**ENSRNOG00000071026 (Ig-like domain-containing protein) in Rattus norvegicus**

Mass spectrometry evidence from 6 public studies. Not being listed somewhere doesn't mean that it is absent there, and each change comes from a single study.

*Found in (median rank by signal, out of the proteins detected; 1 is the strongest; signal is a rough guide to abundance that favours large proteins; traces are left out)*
blood plasma	rank 140 of 670 (2 studies, 120 to 160)
intestinal fluid	rank 160 of 480 (1 study)
cerebrospinal fluid	rank 180 of 480 (1 study)
cochlea	rank 1000 of 2000 (1 study)

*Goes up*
3 h after oleic acid vs before treatment [lung tissue of rats]: 7x (n=3)
6 h after oleic acid vs before treatment [lung tissue of rats]: 6.8x (n=3)
24 h after oleic acid vs before treatment [lung tissue of rats]: 4.4x (n=3)